== Rnf187 (E3 ubiquitin-protein ligase RNF187), Mus musculus ==

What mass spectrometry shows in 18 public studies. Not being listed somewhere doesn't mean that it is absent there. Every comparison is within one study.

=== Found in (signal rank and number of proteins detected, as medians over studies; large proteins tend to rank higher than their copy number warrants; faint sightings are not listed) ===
- neural progenitor cells: rank 2800 of 6300 (1 study)
- posterior presomitic mesoderm: rank 3600 of 7800 (1 study)
- anterior presomitic mesoderm: rank 3900 of 7800 (1 study)
- cerebral cortex: rank 3500 of 6300 (1 study)
- somites: rank 4400 of 7800 (1 study)
- retina: rank 5200 of 7700 (1 study)
- B16-F10 cells: rank 5100 of 7400 (1 study)
- Hepa 1-6 cells: rank 5400 of 7800 (1 study)
- primary neurons: rank 6400 of 9200 (1 study)

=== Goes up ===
- Compound 27 Elovl1 inhibitor (5 days) vs vehicle — cytoplasmic fraction of bone marrow cells from INR leukemic mice co-cultured with bone marrow endothelial cells — 1.5-fold (n=3)
- CD3/CD28 activation for 48 h vs non-stimulated, empty vector — primary CD4+ T cells from mice transduced with an empty vector — quantified only in Control 48 h (n=4)
- CD3/CD28 stimulation for 48 h vs not stimulated, Foxk1 knockout — CD8+ T cells from wild-type mice — quantified only in KO 48 h (n=4)
- IL-4 vs untreated — cultured primary mouse mast cells — 2.2-fold (n=4)
- IgE and IL-4 vs untreated — cultured primary mouse mast cells — 2.7-fold (n=4)
- IgE and IL-33 vs untreated — cultured primary mouse mast cells — 1.7-fold (n=4)
- IL-4 and IL-33 vs untreated — cultured primary mouse mast cells — 2.8-fold (n=4)
- IgE, IL-4 and IL-33 vs untreated — cultured primary mouse mast cells — 2.4-fold (n=4)
- zygotene vs leptotene spermatocytes — sorted male germ cells from mouse testis — quantified only in Zygotene (n=3)

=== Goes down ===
- 4 weeks vs 1 week of age — brain of C57BL/6J mice — 1.7-fold (n=9)
- 200 nM halofuginone (5 h) vs untreated, in eIF2α S/S cells — mouse embryonic fibroblasts with wild-type eIF2α (S/S) — 3.1-fold (n=2)
- 200 nM halofuginone (5 h) vs untreated, in eIF2α A/A cells — mouse embryonic fibroblasts with non-phosphorylatable eIF2α (S51A, A/A) — 2.1-fold (n=2)
- LB100 vs control shRNA without drug, both after 3 h telomere uncapping at 37 °C — TRF2ts Trf2-/-;p53-/- mouse embryonic fibroblasts — 1.6-fold (n=3)
- 6-AN/Cys@ZIF-8 (24 h) vs untreated — mouse Hepa1-6 hepatoma cells — 2-fold (n=4)
- 24 h 2D culture of primary hepatocytes vs whole liver — primary hepatocytes isolated from liver of adult male C57BL/6NTac mice and 2D-cultured vs liver of adult male C57BL/6NTac mice — quantified only in Liver (n=8)

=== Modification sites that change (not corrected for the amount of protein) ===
- S200 phosphorylation (Q8BFX1): dexamethasone vs untreated, both insulin-stimulated — mouse 3T3-L1 adipocytes differentiated in culture — 1.6-fold higher (n=4)
- S200 phosphorylation (Q8BFX1): dexamethasone vs untreated, both unstimulated — mouse 3T3-L1 adipocytes differentiated in culture — 1.7-fold higher (n=4)
- S200 phosphorylation (Q8BFX1): HBSS starvation (1 h) vs fed DMEM, in ULK1-re-expressing cells — ULK1/ULK2 double knockout mouse embryonic fibroblasts — 2.1-fold lower (n=5)